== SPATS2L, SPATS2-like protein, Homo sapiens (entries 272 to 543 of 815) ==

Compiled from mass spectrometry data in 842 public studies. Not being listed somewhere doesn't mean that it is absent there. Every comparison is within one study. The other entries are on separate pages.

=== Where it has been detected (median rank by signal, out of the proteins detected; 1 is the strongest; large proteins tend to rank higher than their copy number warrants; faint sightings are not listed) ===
• pancreatic cancer cells; no. 2300 of 7000 (2 studies, 690 to 4000)
• NCH82 cells; no. 1400 of 2600 (1 study)
• podocytes; no. 1500 of 2900 (1 study)
• A549-ACE2 cells (Homo sapiens with Severe acute respiratory syndrome-related coronavirus); no. 2100 of 5700 (1 study)
• nasal epithelium ALI culture; no. 1800 of 4300 (1 study)
• A549 cells (Homo sapiens with Severe acute respiratory syndrome coronavirus 2); no. 1800 of 4100 (4 studies, 1500 to 2100)
• hTERT-BJ-5ta fibroblasts; no. 1400 of 2300 (1 study)
• cultured cancer cells; no. 2600 of 8300 (1 study)
• iPSC-derived neurons; no. 2300 of 6800 (6 studies, 190 to 5600)
• fibroblastic foci; no. 1500 of 2700 (1 study)
• KYSE-270 cells; no. 2600 of 8300 (1 study)
• astrocytes (Homo sapiens with Human immunodeficiency virus 1 with Severe acute respiratory syndrome coronavirus 2); no. 2100 of 5600 (1 study)
• MEL202 R625G-DEG cells; no. 2500 of 7900 (1 study)
• WM239A cells; no. 2400 of 7200 (1 study)
• iPSC-derived myoblasts; no. 2200 of 5700 (1 study)
• pancreas; no. 2300 of 6300 (2 studies)
• RMG-1 cells; no. 1400 of 2500 (1 study)
• pancreatic cancer cell lines; no. 1700 of 3500 (1 study)
• olfactory neuroepithelial cells; no. 1600 of 2900 (1 study)
• A549-ACE2 cells (Homo sapiens with Severe acute respiratory syndrome coronavirus 2); no. 2200 of 5700 (3 studies, 1300 to 3500)
• CHP-212 cells; no. 1300 of 1900 (1 study)
• MDA-MB-231-LM2 cells; no. 2200 of 5600 (1 study)
• lung tumor; no. 2200 of 5700 (4 studies, 1500 to 4300)
• SUM159PT cells; no. 2300 of 6000 (4 studies, 1200 to 3600)
• THP-1 cells (Homo sapiens with Mycobacterium marinum); no. 1600 of 3100 (1 study)
• LN-229 cells; no. 1600 of 2900 (1 study)
• urothelial tumor cells; no. 1800 of 3700 (1 study)
• hESC-derived organoids; no. 2500 of 7200 (1 study)
• iPSC-derived neural cells; no. 2700 of 8300 (1 study)
• Caki-1 cells; no. 1700 of 3400 (1 study)
• cytotrophoblast progenitor cells; no. 1600 of 2900 (1 study)
• cardiac fibroblasts; no. 1500 of 2400 (1 study)
• C-28/I2 cells; no. 1800 of 3800 (1 study)
• pancreatic stellate cells; no. 1900 of 4200 (1 study)
• A549 cells (Homo sapiens with Influenza B virus); no. 2200 of 5300 (1 study)
• lung microvascular endothelial cells; no. 2000 of 4600 (1 study)
• kidney organoids; no. 1900 of 3800 (2 studies, 1700 to 2000)
• MM.1S cells; no. 2200 of 5400 (6 studies, 960 to 4600)
• organotypic epidermis; no. 2500 of 6700 (1 study)
• SCC-25 cells; no. 1700 of 3300 (1 study)
• alveolar type 2 epithelial cells; no. 1500 of 2600 (1 study)
• umbilical vein endothelial cells; no. 2400 of 6500 (1 study)
• NCI-H660 cells; no. 3000 of 9500 (1 study)
• HD-MB03 cells; no. 2000 of 4300 (2 studies, 1100 to 2900)
• liver; no. 2100 of 4700 (13 studies, middle half 1900 to 2400)
• BJ fibroblasts; no. 1600 of 2500 (1 study)
• PANC-1 and stellate cell co-culture; no. 1500 of 2200 (1 study)
• kidney; no. 2300 of 5400 (2 studies, 2200 to 2500)
• ovarian clear cell carcinoma cells; no. 2500 of 6100 (1 study)
• hepatocyte spheroids; no. 1900 of 3400 (2 studies, 1800 to 1900)
• JJN-3 cells; no. 2900 of 8400 (1 study)
• NCI-H292 cells; no. 2500 of 6000 (1 study)
• 22Rv1 cells; no. 2500 of 6000 (3 studies, 2000 to 3300)
• WPMY-1 cells; no. 1800 of 3100 (1 study)
• right atrium; no. 2300 of 5200 (2 studies, 1700 to 3000)
• GAMG cells; no. 2700 of 7000 (2 studies, 2400 to 2900)
• K562 cells; no. 2700 of 7000 (10 studies, middle half 2000 to 3300)
• brain microvascular endothelial cells; no. 2300 of 5100 (4 studies, 1300 to 2500)
• cerebral organoids; no. 2600 of 6800 (5 studies, 2100 to 3600)
• DAOY cells; no. 2500 of 5900 (2 studies, 2100 to 2900)
• synovial fibroblasts; no. 2000 of 4100 (2 studies, 1300 to 2800)
• astrocytes; no. 2200 of 4800 (2 studies, 1700 to 2800)
• Ishikawa cells; no. 2400 of 5400 (2 studies, 2200 to 2500)
• WI-38 cells; no. 1600 of 2500 (1 study)
• melanoma; no. 2800 of 7300 (1 study)
• iPS cells; no. 2100 of 4300 (3 studies, 1900 to 2300)
• jejunal enteroids; no. 2700 of 6700 (1 study)
• WM-266-4 cells; no. 1600 of 2500 (1 study)
• Hs 578T cells; no. 2400 of 5600 (2 studies, 1200 to 3800)
• synovial membrane; no. 2700 of 7000 (1 study)
• bile duct; no. 2200 of 4600 (1 study)
• SK-N-SH cells (Homo sapiens with Japanese encephalitis virus); no. 1900 of 3200 (1 study)
• H1299 cells; no. 2800 of 7300 (3 studies, 1400 to 2800)
• SK-N-BE(2) cells; no. 2700 of 6800 (2 studies, 2500 to 2900)
• MCF-7 cells; no. 2700 of 6400 (17 studies, middle half 1700 to 3200)
• microglia; no. 2800 of 7200 (1 study)
• ChiPS4 cells; no. 2100 of 3900 (1 study)
• HFE145 cells; no. 1600 of 2400 (1 study)
• iPSC-derived neuronal cells; no. 2900 of 7600 (1 study)
• SU-DIPGXIII cells; no. 1700 of 2600 (1 study)
• MelJuSo cells; no. 2800 of 6700 (1 study)
• 293T cells; no. 2900 of 7600 (1 study)
• 293T cells (Homo sapiens with Severe acute respiratory syndrome coronavirus 2); no. 3000 of 7600 (1 study)
• NCI-H2030 cells; no. 2700 of 6500 (2 studies, 2300 to 3200)
• T47D cells; no. 2800 of 6900 (1 study)
• dermal lymphatic endothelial cells; no. 2300 of 4600 (1 study)
• placenta barrier model; no. 2900 of 7000 (1 study)
• cortical organoids; no. 2000 of 3400 (1 study)
• amniotic fluid cells; no. 1800 of 2700 (1 study)
• LGG275 astrocytoma cells; no. 2500 of 5300 (1 study)
• Tig120 fibroblasts; no. 2000 of 3500 (1 study)
• MOLM-13 cells; no. 2100 of 3800 (1 study)
• SK-N-SH cells (Homo sapiens with West Nile virus); no. 2000 of 3200 (1 study)
• BT-549 cells; no. 2900 of 7000 (3 studies, 2000 to 3500)
• prostate cancer cells; no. 2900 of 7100 (3 studies, 350 to 5900)
• honeycomb cyst airway; no. 2100 of 3500 (1 study)
• HMy2.C1R cells; no. 3100 of 7700 (1 study)
• SD-1 cells; no. 2600 of 5700 (1 study)
• HSC-6 cells; no. 2000 of 3200 (1 study)
• colorectal cancer organoids; no. 2800 of 6200 (3 studies, 670 to 2900)
• AMO-1 cells; no. 1800 of 2600 (1 study)
• pancreatic islets; no. 2400 of 4700 (1 study)
• lymphoma cell lines; no. 3400 of 9100 (1 study)
• LS174T cells; no. 2400 of 4700 (2 studies, 1900 to 2900)
• SW1463 cells; no. 3300 of 8600 (1 study)
• intrahepatic cholangiocarcinoma cell lines; no. 1800 of 2700 (1 study)
• differentiated neurons; no. 2000 of 3200 (1 study)
• kidney tubules; no. 2500 of 5000 (1 study)
• KGN cells; no. 2300 of 4100 (3 studies, 2200 to 2300)
• kidney tubulointerstitium; no. 3000 of 6800 (1 study)
• HUVEC; no. 2900 of 6500 (5 studies, 2800 to 4900)
• thyroid gland; no. 2300 of 4000 (1 study)
• CuFi-5 cells; no. 2200 of 3700 (1 study)
• IMR-90 cells; no. 3100 of 7500 (1 study)
• brain organoids (Homo sapiens with Oropouche virus); no. 2600 of 5200 (1 study)
• breast tumor; no. 2800 of 5800 (2 studies, 2300 to 3200)
• mammary epithelial and breast cancer cell lines; no. 2400 of 4300 (1 study)
• colon; no. 2500 of 4800 (3 studies, 2400 to 2600)
• induced neurons; no. 3200 of 7600 (3 studies, 3100 to 3500)
• HMC3 cells; no. 3300 of 8100 (2 studies, 3200 to 3400)
• skeletal muscle myotubes; no. 2100 of 3400 (2 studies, 1900 to 2300)
• jejunal enterocytes; no. 2900 of 6200 (1 study)
• HGEK-16 gingival keratinocytes; no. 2000 of 3100 (1 study)
• endothelial cells; no. 2400 of 4300 (1 study)
• HGEK-16 gingival keratinocytes (Homo sapiens with Aggregatibacter actinomycetemcomitans); no. 2100 of 3300 (1 study)
• granulosa cells; no. 2800 of 5700 (1 study)
• NIH:OVCAR-3 cells; no. 2600 of 4900 (1 study)
• iPSC-derived macrophages; no. 3200 of 7200 (2 studies, 2700 to 3600)
• A549-hACE2 cells (Homo sapiens with Severe acute respiratory syndrome coronavirus 2); no. 3100 of 6700 (1 study)
• MCF10A cells; no. 3100 of 6800 (6 studies, 1700 to 5000)
• RERF-LC-KJ cells; no. 2100 of 3300 (1 study)
• neuroepithelial stem cells; no. 2100 of 3200 (1 study)
• A549-hACE2 cells; no. 3100 of 6700 (1 study)
• iPSC-derived retinal pigment epithelium; no. 3300 of 7600 (1 study)
• HL-60 cells; no. 2300 of 3800 (1 study)
• head and neck squamous cell carcinoma tumor; no. 3600 of 9200 (1 study)
• iPSC-derived cardiac cells; no. 3100 of 6800 (1 study)
• VCaP cells; no. 3200 of 7100 (1 study)
• LNCaP AI cells; no. 3100 of 6700 (1 study)
• ovarian tumor; no. 3200 of 7300 (3 studies, 1400 to 3800)
• cartilage chondrocytes; no. 2100 of 3100 (1 study)
• HGEK-16 gingival keratinocytes (Homo sapiens with Aggregatibacter aphrophilus with Aggregatibacter actinomycetemcomitans); no. 2200 of 3300 (1 study)
• glioblastoma primary cells; no. 2100 of 3200 (1 study)
• TT cells; no. 3400 of 8100 (1 study)
• articular chondrocytes; no. 3200 of 7200 (1 study)
• BE(2)-C cells; no. 2800 of 5400 (2 studies, 2400 to 3200)
• coronary artery smooth muscle cells; no. 2300 of 3600 (2 studies, 2200 to 2400)
• exocrine pancreas parenchyma; no. 2900 of 5900 (1 study)
• ovarian carcinoma; no. 2500 of 4400 (1 study)
• primary hepatocytes; no. 2800 of 5400 (2 studies, 2700 to 3000)
• kidney cortex; no. 3000 of 6200 (1 study)
• SK-MEL-239 cells; no. 2600 of 4700 (1 study)
• DLD-1 cells; no. 2900 of 5600 (6 studies, 1800 to 3600)
• bone marrow stromal stem cells; no. 2400 of 3700 (1 study)
• stem cell-derived cardiomyocyte aggregates; no. 2500 of 4000 (1 study)
• HGEK-16 gingival keratinocytes (Homo sapiens with Aggregatibacter aphrophilus); no. 2300 of 3300 (1 study)
• EA.hy926 cells; no. 3500 of 7900 (2 studies, 2900 to 4100)
• HEK293 cells; no. 3300 of 7200 (22 studies, middle half 2900 to 4500)
• MAST109 cells; no. 3700 of 8700 (1 study)
• glioma stem cells; no. 3600 of 8500 (2 studies, 3100 to 4200)
• MNT-1 cells; no. 3000 of 5800 (2 studies, 1900 to 4100)
• prefrontal cortex; no. 3700 of 8500 (1 study)
• HCC1937 cells; no. 2500 of 4100 (1 study)
• blastocyst; no. 3000 of 5800 (1 study)
• SK-N-BE(2)-C cells; no. 2700 of 4700 (1 study)
• iPSC-derived midbrain dopaminergic neurons; no. 3300 of 6800 (2 studies, 2600 to 4000)
• colorectal tumor; no. 3200 of 6100 (3 studies, 2700 to 3500)
• NLF cells; no. 2400 of 3600 (1 study)
• dermal microvascular endothelial cells; no. 3300 of 6700 (2 studies, 2300 to 4400)
• T-REx-293 cells; no. 3400 of 7100 (2 studies, 2900 to 4000)
• KMS-34 cells; no. 2800 of 4700 (1 study)
• jejunal mucosa; no. 3300 of 6400 (1 study)
• bone marrow plasma cells; no. 3200 of 5900 (1 study)
• NCI-H23 cells; no. 3100 of 5400 (2 studies, 1600 to 4600)
• white matter; no. 3500 of 6900 (1 study)
• right atrial appendage; no. 2600 of 3900 (1 study)
• left ventricle; no. 3500 of 6700 (2 studies, 3000 to 3900)
• transplanted colon organoids; no. 3500 of 6700 (1 study)
• skin organoid epidermis; no. 3600 of 7100 (1 study)
• Mast97 cells; no. 4000 of 8700 (1 study)
• diffuse intrinsic pontine glioma cells; no. 2700 of 3800 (1 study)
• pancreatic stroma; no. 3200 of 5300 (1 study)
• KCNR cells; no. 4000 of 8700 (1 study)
• limbal epithelial stem cells; no. 2800 of 4100 (1 study)
• brain endothelial cells; no. 4000 of 8500 (1 study)
• gingival fibroblasts (Homo sapiens with Human alphaherpesvirus 1); no. 3100 of 5200 (1 study)
• LM3 cells; no. 3200 of 5300 (1 study)
• RPMI-8226 cells; no. 3400 of 6200 (2 studies, 1900 to 5000)
• KBM-7 cells; no. 3800 of 7500 (1 study)
• IGROV1 cells; no. 3200 of 5200 (1 study)
• colon goblet cells; no. 3600 of 6800 (1 study)
• iPSC-derived cardiomyocytes; no. 3500 of 6400 (4 studies, 3500 to 5200)
• aortic endothelial cells; no. 3500 of 6100 (2 studies, 2500 to 4500)
• colon organoids; no. 3900 of 7500 (1 study)
• kidney endothelial cells; no. 4100 of 8500 (1 study)
• colon mucosa; no. 3200 of 4900 (1 study)
• neural stem cells; no. 4100 of 8400 (2 studies, 2400 to 5900)
• neural progenitor cells; no. 3900 of 7300 (3 studies, 2700 to 4800)
• iPSC-derived midbrain progenitor cells; no. 3700 of 6700 (1 study)
• skin; no. 3100 of 4700 (3 studies, 2000 to 3800)
• CD34+ hematopoietic stem/progenitor cells; no. 3800 of 7000 (1 study)
• perirhinal cortex; no. 3200 of 4900 (1 study)
• liver metastasis; no. 3800 of 7000 (1 study)
• Flp-In T-REx 293 cells; no. 4200 of 8300 (1 study)
• SK-MEL-2 cells; no. 3700 of 6600 (1 study)
• left atrium; no. 3400 of 5300 (1 study)
• lung endothelial cells; no. 4300 of 8500 (1 study)
• THP-1 cells (Homo sapiens with Semliki Forest virus); no. 3200 of 4900 (1 study)
• Ewing sarcoma cells; no. 4000 of 7300 (1 study)
• soleus muscle; no. 3500 of 5800 (1 study)
• telencephalic organoids; no. 3600 of 5900 (1 study)
• SH-SY5Y cells; no. 4300 of 8400 (9 studies, middle half 3400 to 4400)
• HEK293T cells; no. 3600 of 5800 (17 studies, middle half 2600 to 4800)
• coronary artery endothelial cells; no. 3300 of 4800 (1 study)
• QBI-293 cells; no. 4000 of 7000 (1 study)
• AML cells; no. 3700 of 5700 (1 study)
• exocrine pancreas; no. 3700 of 5800 (2 studies, 2800 to 4600)
• liver endothelial cells; no. 4500 of 8400 (1 study)
• AGS cells; no. 3600 of 5300 (3 studies, 2300 to 4100)
• T-ALL cells; no. 4300 of 7500 (1 study)
• Flp-In 293 cells; no. 4400 of 7700 (1 study)
• stem cell-derived cerebral organoids; no. 3800 of 5600 (1 study)
• differentiated neural progenitor cells; no. 3900 of 5900 (1 study)
• cardiac endothelial cells; no. 4700 of 8400 (1 study)
• monocyte-derived macrophages; no. 3900 of 5800 (3 studies, 2700 to 4000)
• CD8+ CAR-T cells; no. 4100 of 6400 (1 study)
• blood outgrowth endothelial cells; no. 4700 of 8300 (1 study)
• NB4 cells; no. 4000 of 6000 (1 study)
• LNCaP cells; no. 4600 of 7700 (2 studies, 3800 to 5400)
• OV231 cells; no. 4500 of 7200 (1 study)
• skin tumor; no. 4300 of 6500 (1 study)
• cultured adipocytes; no. 4100 of 6000 (1 study)
• OCI-AML5 cells; no. 4100 of 5900 (1 study)
• Jurkat cells; no. 4900 of 8300 (2 studies, 4600 to 5100)
• cardiac organoids; no. 4500 of 6600 (1 study)
• HAP1 cells; no. 4900 of 7400 (6 studies, 3300 to 5100)
• endothelial colony forming cells; no. 5200 of 8300 (1 study)
• OPM-2 cells; no. 5300 of 8100 (1 study)
• MV4-11 cells; no. 5600 of 8400 (2 studies, 5000 to 6300)
• iPSC-derived dopaminergic neurons; no. 5800 of 8800 (1 study)

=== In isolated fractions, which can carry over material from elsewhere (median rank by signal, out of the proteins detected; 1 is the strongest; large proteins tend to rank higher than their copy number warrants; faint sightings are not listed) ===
• Huh7 cells, cytoplasm; no. 200 of 5700 (1 study)
• Huh7 cells, polysomes (Homo sapiens with Poliovirus); no. 99 of 990 (1 study)
• Huh7 cells, polysomes (Homo sapiens with Zika virus); no. 100 of 960 (1 study)
• fibroblasts, organelles (Homo sapiens with Murine respirovirus); no. 260 of 6700 (1 study)
• Huh7 cells, polysomes; no. 100 of 990 (1 study)
• Huh7 cells, polysomes (Homo sapiens with Dengue virus); no. 100 of 880 (1 study)
• fibroblasts, organelles; no. 320 of 6700 (1 study)
• THP-1 macrophages, lipid droplets; no. 200 of 1600 (1 study)
• Huh7 cells, nucleus; no. 360 of 4200 (1 study)
• liver, RIPA-insoluble fraction; no. 280 of 1600 (1 study)
• fibroblasts, nucleus (Homo sapiens with Murine respirovirus); no. 600 of 6600 (1 study)
• fibroblasts, nucleus; no. 620 of 6600 (1 study)
• H1299 cells, nuclear inclusions; no. 530 of 3300 (1 study)
• virions (Zaire ebolavirus with Homo sapiens); no. 530 of 3300 (1 study)
• rhabdomyosarcoma cells, membranes; no. 630 of 4500 (1 study)
• TOM-1 cells, cell surface; no. 470 of 2300 (1 study)
• HCT116 cells, nucleus; no. 520 of 2300 (1 study)
• IMR-90 cells, insoluble fraction; no. 1100 of 7300 (1 study)
• NCI-H358 cells in decellularized lung scaffold, extracellular matrix extract (Homo sapiens with Rattus norvegicus); no. 680 of 3000 (1 study)
• myoblasts, membranes; no. 780 of 3000 (1 study)
• iPSC-derived astrocytes, extracellular vesicles (Homo sapiens with JC polyomavirus); no. 1000 of 3600 (1 study)
• RPE1 cells, chromatin; no. 1200 of 4600 (1 study)
• iPSC-derived cardiac fibroblast matrix, decellularized extracellular matrix; no. 1300 of 5700 (1 study)
• MDA-MB-231 cells, nucleus; no. 1300 of 4600 (1 study)
• fibroblasts, cytosol; no. 1500 of 6100 (1 study)
• fibroblasts, cytosol (Homo sapiens with Murine respirovirus); no. 1500 of 5900 (1 study)
• engineered vascular tissue, ECM-enriched extract (guanidine); no. 1700 of 7800 (1 study)
• foreskin fibroblasts, cytoplasm; no. 1700 of 5900 (1 study)
• HEK293T cells, microsomes; no. 1800 of 6400 (1 study)

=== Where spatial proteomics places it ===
• nucleus; U2OS cells, NCI-H1568 cells, NCI-H1975 cells, NCI-H2009 cells, NCI-H727 cells
• high-density nucleosol, including ribosome; HCC827 cells, MCF7 cells, NCI-H322 cells, U251 cells

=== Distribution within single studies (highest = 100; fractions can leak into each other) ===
• thyroid cancer cells 100, pancreas cancer cell lines 91, biliary tract cancer cell lines 89, pleura cancer cell lines 88, down to haematopoietic and lymphoid cancer cell lines 13